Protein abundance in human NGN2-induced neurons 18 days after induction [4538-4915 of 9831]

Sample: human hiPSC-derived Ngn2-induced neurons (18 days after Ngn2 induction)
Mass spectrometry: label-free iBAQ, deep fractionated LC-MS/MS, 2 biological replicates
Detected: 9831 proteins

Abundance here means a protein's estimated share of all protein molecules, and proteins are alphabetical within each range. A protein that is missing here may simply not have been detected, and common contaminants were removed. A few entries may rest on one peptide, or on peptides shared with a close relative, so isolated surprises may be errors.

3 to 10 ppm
ACADS
ACSBG1
ACSF3
ACTR3B
ADCY9
AIF1L
ANKRD44
ANKRD46
ARID3A
ARL10
ARMC9
ARMCX4
ASCC2
ATE1
ATG3
ATG4B
ATG5
ATG9A
ATPAF1
ATXN7L3B
BAG1
BAG3
BBS2
BEND3
BMPR2
BRAF
BRAP
BTN2A1
C11orf54
C11orf98
C2CD4C
C5orf24
C8orf82
C8orf88
CAPG
CARMIL1
CASTOR2
CCDC177
CCNB1
CCNY
CD2AP
CD81
CD9
CDH6
CDK13
CERS2
CERT1
CHCHD2
CHL1
CHLSN
CHMP2B
CLCN4
CLIP3
CLNS1A
CLPTM1L
CNNM2
CNNM3
CNOT11
COG8
COQ8A
COX17
CRYM
CTTNBP2
CTU2
CXCR4
DCUN1D3
DDX3Y
DENND10
DESI1
DHFR
DHPS
DHRS1
DHX8
DIMT1
DMWD
DNAAF9
DNTTIP2
DPY19L3
DTX3
DUS3L
DUSP12
ECD
EDEM3
EDRF1
EGFLAM
EGFR
ELMO1
ELOA
EMSY
ENGASE
ENTPD6
EPDR1
EPHA3
EPS15
ERCC2
EXOSC2
EXOSC3
EXOSC7
EXOSC8
F11R
FAM118B
FAM177A1
FAM20B
FAM241B
FANCI
FBXL2
FBXW9
FHIP2A
FMC1
FOXK2
FSTL1
FZD7
GAMT
GCC2
GGA2
GOLGA1
GOSR1
GPATCH8
GPX7
GRIA2
GSKIP
GTF2B
GTPBP3
H2AC21
HAX1
HDHD2
HIC2
HIF1AN
HMBS
HMOX1
HOPX
HOXB6
HSD17B11
HSD17B8
IFT140
IFT172
IGFBP2
IGFBP5
IGSF21
IKBKG
INTS5
IPO13
IRF2BP1
ITM2C
JAKMIP2
KDM5B
KIAA2013
KLHL11
KRR1
KRT19
LAMTOR5
LGALS8
LHPP
LPP
LRFN3
LRWD1
LSG1
LTBP1
LYSMD1
LYST
LZTR1
MALT1
MANBA
MAPK10
MCAT
MDGA1
ME3
MED14
MED16
MED24
MED27
MEMO1
MET
METRN
METTL13
MGMT
MIEN1
MINDY3
MLF2
MPC2
MRPL10
MRPL30
MRPL4
MRPS10
MRPS17
MSRA
MVK
MXRA7
MYO1E
MYT1
NAB2
NADSYN1
NAV3
NCEH1
NCKAP5L
NCOA7
NCOR2
NDC80
NDUFB1
NDUFB7
NEK1
NELFE
NFRKB
NHP2
NLGN4X
NOC3L
NOL10
NOP9
NOTCH1
NOTCH3
NPC1
NPR2
NSA2
NSMCE3
NSUN5
NT5DC1
NTRK2
OARD1
ODC1
OLFM1
OLFM2
OS9
OSTM1
PAAF1
PARG
PATZ1
PCBD2
PCDH8
PCSK1
PDCL
PDK3
PDZD8
PDZRN3
PEX1
PHACTR3
PHKA1
PHLPP1
PIGU
PIK3CA
PKIA
PKN2
POLA1
POLG
POLR3B
POLR3C
POLR3E
POMGNT2
POMK
PPAN
PPM1L
PPP1R17
PRICKLE2
PRKAB1
PRMT2
PRMT9
PRORP
PSMG1
PURB
QRSL1
RAB11FIP1
RAB30
RAB34
RALGPS2
RAP2C
RAPGEF6
RASA3
RCAN1
RCHY1
RETREG3
REXO1
REXO2
RFC1
RFT1
RGS10
RGS3
RILPL1
RIMBP2
RING1
RNF113A
RNF123
RNF170
RPS4Y1
RRM2B
RUNDC3B
SCAMP2
SCN9A
SCPEP1
SDF4
SEMA5B
SEMA6D
SESN1
SFXN4
SGSH
SHC2
SHMT1
SLC12A7
SLC18A3
SLC22A17
SLC25A15
SLC29A1
SLC30A7
SLC39A14
SLC39A7
SMAP
SMC5
SMIM20
SNPH
SOX2
SPARCL1
SPG11
SPIRE1
SPRY4
SQLE
SQSTM1
SRCAP
SREK1
SRL
STAG2
STK11IP
STK26
STK38L
STX2
STX4
SWAP70
SYNGAP1
SYT17
SYT2
TAF9B
TASOR
TBC1D22A
TEAD4
TGOLN2
THAP5
THOC7
TIMM8A
TIMP2
TLE5
TMED1
TMED5
TMEM209
TMEM230
TMEM245
TNR
TNRC6B
TNRC6C
TOMM5
TRAPPC2L
TRAPPC5
TRIM21
TRIP11
TRMT1L
TSSK4
TTC13
TTC9B
TTF2
UBAC2
UBE2L6
UBE2S
UBE2T
UBL7
UBTD2
UBXN4
ULK3
UNC119B
URB1
URB2
USE1
VLDLR
VPS37B
WDR41
WDR45
XPC
ZNF280C
ZNF445
ZNF451
ZNF609
ZSCAN18
ZSWIM8